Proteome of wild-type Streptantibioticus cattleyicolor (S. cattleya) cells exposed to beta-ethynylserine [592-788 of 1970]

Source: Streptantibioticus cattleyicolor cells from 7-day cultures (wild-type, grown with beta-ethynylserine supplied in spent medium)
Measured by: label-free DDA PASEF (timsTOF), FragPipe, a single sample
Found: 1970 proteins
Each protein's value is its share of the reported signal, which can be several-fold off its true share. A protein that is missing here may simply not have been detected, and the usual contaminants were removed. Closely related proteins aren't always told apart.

gene,description,share (%)
SCATT_39500,DNA-binding protein,0.036
SCATT_29360,DUF5063 domain-containing protein,0.036
SCATT_56880,aldehyde dehydrogenase (NAD(+)),0.036
rpmG,Large ribosomal subunit protein bL33,0.036
SCATT_42310,Pyruvate kinase,0.036
SCATT_12510,Esterase/lipase,0.036
SCATT_31090,Beta sliding clamp,0.035
SCATT_p02810,Oxidoreductase,0.035
SCATT_39200,Secreted protein,0.035
atpG,ATP synthase gamma chain,0.035
SCATT_33080,Putative ATP-dependent protease subunit,0.035
SCATT_51810,FAD-binding FR-type domain-containing protein,0.035
SCATT_49140,Enoyl-CoA hydratase,0.035
ettA,Energy-dependent translational throttle protein EttA,0.035
SCATT_11850,Thioredoxin-like fold domain-containing protein,0.035
pat,Putative phenylalanine aminotransferase,0.035
SCATT_17670,Glycoside hydrolase family 4,0.034
SCATT_49650,Pyridoxamine 5'-phosphate oxidase putative domain-containing protein,0.034
mqnE,Aminodeoxyfutalosine synthase,0.034
SCATT_11380,SIMPL domain-containing protein,0.034
mreB,Cell shape-determining protein MreB,0.034
SCATT_40080,tRNA 2-methylthio-N6-isopentenyl adenosine(37) hydroxylase MiaE-like protein,0.034
SCATT_13890,Bifunctional RNase H/acid phosphatase,0.034
SCATT_p13290,Amidohydrolase-related domain-containing protein,0.034
SCATT_49170,TIGR03084 family protein,0.034
glgE,"Alpha-1,4-glucan:maltose-1-phosphate maltosyltransferase",0.034
rplV,Large ribosomal subunit protein uL22,0.034
der,GTPase Der,0.034
SCATT_30440,Bacterial proteasome activator,0.034
SCATT_29290,Peptidase,0.034
mshD,Mycothiol acetyltransferase,0.033
SCATT_p07120,Glycosyl hydrolase,0.033
SCATT_p16770,HTH cro/C1-type domain-containing protein,0.033
SCATT_28480,Small secreted protein,0.033
SCATT_44870,AAA domain-containing protein,0.033
SCATT_29730,Luciferase-like domain-containing protein,0.033
SCATT_50680,Putative oxidoreductase,0.033
SCATT_43730,HTH cro/C1-type domain-containing protein,0.033
SCATT_24020,Molecular chaperone Hsp90,0.033
SCATT_56390,Methyltransferase,0.033
SCATT_52620,Lipoprotein,0.033
SCATT_28830,PE-PGRS family protein,0.032
asd,Aspartate-semialdehyde dehydrogenase,0.032
SCATT_p16680,Methyltransferase type 12,0.032
SCATT_p05990,Alanyl-tRNA synthetase domain-containing protein,0.032
SCATT_37920,Putative aldehyde dehydrogenase,0.032
SCATT_47500,Regulatory protein,0.032
SCATT_01180,Metallophosphoesterase,0.032
SCATT_28710,Cyclic nucleotide-binding domain-containing protein,0.032
SCATT_11220,Secreted protein,0.032
rpsQ,Small ribosomal subunit protein uS17,0.032
SCATT_12730,Cytochrome bc1 complex cytochrome b subunit,0.032
SCATT_32880,Uncharacterized protein,0.032
SCATT_45420,Glutamate uptake system ATP-binding protein,0.031
SCATT_33930,Putative NADH dehydrogenase,0.031
mtnP,S-methyl-5'-thioadenosine phosphorylase,0.031
fmt,Methionyl-tRNA formyltransferase,0.031
SCATT_00230,L-lactate dehydrogenase (Cytochrome) LldD1_1,0.031
SCATT_10030,Phosphohistidine phosphatase,0.031
SCATT_19470,Putative oxidoreductase,0.031
coaBC,Coenzyme A biosynthesis bifunctional protein CoaBC,0.031
SCATT_05420,Lantibiotic dehydratase-like protein,0.031
tmk,Thymidylate kinase,0.031
htpG,Chaperone protein HtpG,0.031
SCATT_50950,Transcription accessory protein,0.031
SCATT_38630,Response regulator receiver protein,0.031
SCATT_42920,DUF885 domain-containing protein,0.031
SCATT_p10580,ATP/GTP binding protein,0.031
SCATT_32040,Uncharacterized protein,0.031
SCATT_p07960,Uncharacterized protein,0.031
SCATT_10810,Fe-S cluster assembly protein SufD,0.031
SCATT_31190,ParB/Sulfiredoxin domain-containing protein,0.031
SCATT_32470,Uncharacterized protein,0.031
SCATT_42410,Maltokinase,0.031
chdC,Coproheme decarboxylase,0.031
SCATT_10560,Clp domain protein,0.03
SCATT_43430,Branched-chain-amino-acid aminotransferase,0.03
SCATT_38010,Flavoprotein disulfide reductase,0.03
nuoH,NADH-quinone oxidoreductase subunit H,0.03
SCATT_38920,PPM-type phosphatase domain-containing protein,0.03
SCATT_p05940,Putative polyketide oxygenase/hydroxylase,0.03
SCATT_50990,Putative fatty acid oxidation complex alpha-subunit,0.03
SCATT_32860,TetR family transcriptional regulator,0.03
SCATT_17300,tetrahydrofolate synthase,0.03
SCATT_p09480,Putative 4-hydroxy-4-methyl-2-oxoglutarate aldolase,0.03
rplT,Large ribosomal subunit protein bL20,0.03
SCATT_28730,Nudix hydrolase domain-containing protein,0.03
SCATT_42970,cysteine desulfurase,0.03
SCATT_p16710,S-adenosyl-L-methionine-dependent methyltransferase,0.03
SCATT_15540,Extracellular solute-binding protein family 1,0.03
SCATT_10350,Aldolase,0.03
SCATT_04000,Rhodanese-like protein,0.03
SCATT_40610,Catalase,0.03
SCATT_03450,Acyltransferase,0.03
SCATT_21070,DivIVA domain-containing protein,0.029
proA,Gamma-glutamyl phosphate reductase,0.029
SCATT_22960,Chromosome segregation ATPase,0.029
SCATT_20010,Cytoplasmic protein,0.029
SCATT_37470,Succinate dehydrogenase flavoprotein subunit,0.029
besE,L-gamma-glutamyl-L-propargylglycine hydroxylase,0.029
SCATT_p03100,Microcystin degradation protein MlrC,0.029
gpsA,Glycerol-3-phosphate dehydrogenase,0.029
SCATT_40030,Polymerase/histidinol phosphatase N-terminal domain-containing protein,0.029
SCATT_02700,Beta-lactamase,0.029
SCATT_22870,Antibiotic biosynthesis monooxygenase,0.029
SCATT_08950,Putative phosphotransferase,0.029
SCATT_09150,Aldehyde dehydrogenase,0.029
rpsM,Small ribosomal subunit protein uS13,0.029
SCATT_38410,Uncharacterized protein,0.029
SCATT_38480,DUF255 domain-containing protein,0.029
SCATT_31590,Putative DNA repair protein RecN,0.028
SCATT_p13540,Baseplate protein J-like domain-containing protein,0.028
SCATT_29670,Lipid/polyisoprenoid-binding YceI-like domain-containing protein,0.028
SCATT_15520,N-acetyltransferase domain-containing protein,0.028
SCATT_48420,Gamma-glutamyltranspeptidase,0.028
nuoC,NADH-quinone oxidoreductase subunit C,0.028
SCATT_52050,3-hydroxybutyryl-CoA dehydrogenase,0.028
SCATT_23360,Acyl-CoA synthetase,0.028
SCATT_p11260,Amino acid adenylation domain-containing protein,0.028
SCATT_30640,Acyl-CoA dehydrogenase,0.028
SCATT_39770,N-succinyldiaminopimelate aminotransferase,0.028
SCATT_31700,Cupin type-2 domain-containing protein,0.028
SCATT_07540,DNA-binding protein,0.028
SCATT_31230,Thioredoxin reductase,0.028
SCATT_49470,DNA-binding protein,0.028
serS,Serine--tRNA ligase,0.028
SCATT_p15790,YcaO domain-containing protein,0.028
hpf,Ribosome hibernation promoting factor,0.028
SCATT_48470,Transferase,0.028
SCATT_33730,von Willebrand factor type A,0.028
SCATT_06180,Lipoprotein,0.028
SCATT_37690,Sugar ABC transporter ATP-binding protein,0.028
SCATT_56520,ThiJ/PfpI domain-containing protein,0.028
SCATT_20600,Gram-positive cocci surface proteins LPxTG domain-containing protein,0.028
argG,Argininosuccinate synthase,0.028
SCATT_53030,Secreted protein,0.028
SCATT_43520,HpcH/HpaI aldolase,0.028
SCATT_p11350,Aklavinone-11 hydroxylase,0.028
SCATT_39340,Uncharacterized protein,0.027
SCATT_55000,Putative hydrolase,0.027
SCATT_30580,Uncharacterized protein,0.027
SCATT_49920,DUF427 domain-containing protein,0.027
SCATT_28510,Anti-sigma factor antagonist,0.027
SCATT_29210,Response regulator receiver,0.027
SCATT_31800,Transmembrane protein,0.027
SCATT_49360,Squalene-associated FAD-dependent desaturase,0.027
xseA,Exodeoxyribonuclease 7 large subunit,0.027
SCATT_17490,DSBA-like thioredoxin domain-containing protein,0.027
SCATT_08770,Pyridoxamine 5'-phosphate oxidase putative domain-containing protein,0.027
SCATT_52070,Secreted protein,0.027
trpE,Anthranilate synthase component 1,0.027
SCATT_56530,Amino acid transporter,0.027
SCATT_p12690,UvrABC system protein A,0.027
hisS,Histidine--tRNA ligase,0.027
SCATT_11910,Putative DNA-binding protein,0.027
SCATT_p13640,ATPase,0.027
SCATT_12340,Bacterioferritin,0.027
SCATT_23330,"Transcriptional regulator, SARP family",0.027
SCATT_10770,NIF system FeS cluster assembly NifU N-terminal domain-containing protein,0.027
SCATT_15920,6-phospho-beta-glucosidase,0.026
rph,Ribonuclease PH,0.026
kbl,2-amino-3-ketobutyrate coenzyme A ligase,0.026
SCATT_31160,Jag-like protein,0.026
SCATT_40810,Putative gntR family transcriptional regulator,0.026
SCATT_42320,Phosphate acetyltransferase,0.026
SCATT_09910,Putative ABC transporter ATP-binding protein,0.026
SCATT_23810,UPF0309 protein SCATT_23810,0.026
SCATT_p12910,Putave phosphosugar isomerase,0.026
SCATT_31370,Uncharacterized protein,0.026
SCATT_29940,Putative serine protease,0.026
SCATT_p08030,Putative plasmid partitioning protein,0.026
rpsL,Small ribosomal subunit protein uS12,0.026
SCATT_33110,Aminotransferase,0.026
SCATT_42370,ABC transporter solute-binding protein,0.026
SCATT_23190,GPP34 family phosphoprotein,0.026
SCATT_42030,Large Ala/Glu-rich protein,0.026
SCATT_08160,Electron transfer flavoprotein,0.026
SCATT_48230,3-oxoadipate enol-lactone hydrolase,0.026
SCATT_14880,Aldo/keto reductase,0.026
pheS,Phenylalanine--tRNA ligase alpha subunit,0.025
ftsY,Signal recognition particle receptor FtsY,0.025
SCATT_23310,Amidohydrolase 2,0.025
SCATT_40110,TetR family transcriptional regulator,0.025
SCATT_p09730,Peptidase M20 domain-containing protein 2,0.025
SCATT_52780,Acetyltransferase,0.025
SCATT_12860,FeS cluster biogenesis domain-containing protein,0.025
SCATT_26480,Uncharacterized protein,0.025
SCATT_47530,Xanthine dehydrogenase,0.025
SCATT_47660,2-hydroxy-3-oxopropionate reductase,0.025
SCATT_56750,Putative polyprenyl synthetase,0.025
SCATT_46150,Putative thiosulfate sulfurtransferase,0.025
SCATT_51530,"Oligopeptide/dipeptide ABC transporter, ATPase subunit",0.025
SCATT_41080,vWA-MoxR associated protein C-terminal domain-containing protein,0.025
SCATT_12120,Plant-type carbonic anhydrase,0.025
mshB,1D-myo-inositol 2-acetamido-2-deoxy-alpha-D-glucopyranoside deacetylase,0.025
SCATT_32020,ABC transporter,0.025
SCATT_32650,Phthiocerol/phthiodiolone dimycocerosyl transferase,0.025